## Alba4 proximity proteome in Trypanosoma brucei bloodstream forms late in mouse infection

Alba4 is an RNA-binding protein of Trypanosoma brucei that gathers into cytoplasmic granules as bloodstream parasites develop from dividing slender forms into transmission-ready stumpy forms. Here Alba4 was fused to the peroxidase APEX2, which biotinylates proteins within roughly 20 nanometres when given biotin-tyramide and hydrogen peroxide; the labelled proteins were captured on streptavidin. Parasites were purified from mouse blood at high parasitaemia, when many cells were turning stumpy, and labelled right after purification. An untagged parental line handled the same way served as the background control.

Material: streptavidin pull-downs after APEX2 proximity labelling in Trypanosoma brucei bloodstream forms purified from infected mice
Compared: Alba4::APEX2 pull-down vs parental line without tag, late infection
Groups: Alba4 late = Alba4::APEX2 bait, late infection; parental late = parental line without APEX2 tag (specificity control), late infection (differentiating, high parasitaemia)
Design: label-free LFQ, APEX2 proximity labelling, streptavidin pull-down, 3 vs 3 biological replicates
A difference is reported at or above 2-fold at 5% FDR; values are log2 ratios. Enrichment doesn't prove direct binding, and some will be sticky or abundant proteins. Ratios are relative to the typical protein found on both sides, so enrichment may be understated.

Of 364 proteins compared, 13 were enriched.

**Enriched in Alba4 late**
Tb09.160.0650, Fibronectin type-III domain-containing protein [Q38FX4] | +2.5, 3/3 agree
Tb927.6.4670, MORN repeat-containing protein 1 [Q587D3] | +2.3, 3/3 agree
Tb927.3.2050, Uncharacterized protein [Q57ZA6] | +1.8, 3/3 agree
Tb927.8.4240, Uncharacterized protein [Q57W11] | +1.8, 3/3 agree
Tb927.5.2790, Mitochondrial DNA polymerase beta-PAK [Q57ZV5] | +1.6, 3/3 agree
Tb927.8.1540, Uncharacterized protein [Q580G9] | +1.6, 3/3 agree
Tb11.01.4940, AAA ATPase, putative [Q382K0] | +1.5, 3/3 agree
Tb927.7.3550, C2 domain-containing protein [Q57WH0] | +1.4, 3/3 agree
Tb927.6.1340, Peptidyl-prolyl cis-trans isomerase [Q585B3] | +1.4, 3/3 agree
Tb10.26.0480, FCP1 homology domain-containing protein [Q389J5] | +1.4, 3/3 agree
Tb10.61.1900, Protein kinase, putative [Q388C7] | +1.3, 3/3 agree
Tb927.2.380, Retrotransposon hot spot (RHS) protein, putative [Q584N0] | +1.3, 3/3 agree
Tb927.5.2090, OSM3-like kinesin, putative [Q57ZS8] | +1.1, 3/3 agree

The enriched proteins are mostly uncharacterised or signalling-related: a fibronectin type-III domain protein, a MORN repeat protein, a C2 domain protein, a putative protein kinase, an FCP1-type phosphatase-domain protein and an OSM3-like kinesin. A mitochondrial DNA polymerase beta-PAK also appears, although proximity labelling can reach proteins that only pass near the bait. Enrichment reflects closeness to Alba4 in a mixed slender and stumpy population, not how much of each protein the cell contains.